== Tex29 (Testis-expressed protein 29), Mus musculus ==

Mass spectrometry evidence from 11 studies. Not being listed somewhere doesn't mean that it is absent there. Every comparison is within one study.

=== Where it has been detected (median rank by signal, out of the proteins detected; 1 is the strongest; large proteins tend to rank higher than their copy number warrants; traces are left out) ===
  sperm; #570 of 4200 (3 studies, 550 to 2500)
  hematopoietic progenitor cells; #1400 of 6600 (1 study)
  round spermatids; #2600 of 5200 (1 study)
  testis; #3000 of 5500 (4 studies, 960 to 3900)
  epididymal white adipose tissue; #2800 of 4400 (1 study)

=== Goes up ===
  sorted male germ cells from mouse testis; round spermatids vs late diplotene spermatocytes: quantified only in Round spermatids (n=3)

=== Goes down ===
  testes of adult mice; Mov10l1 conditional knockout vs littermate control: 5.6× (n=5)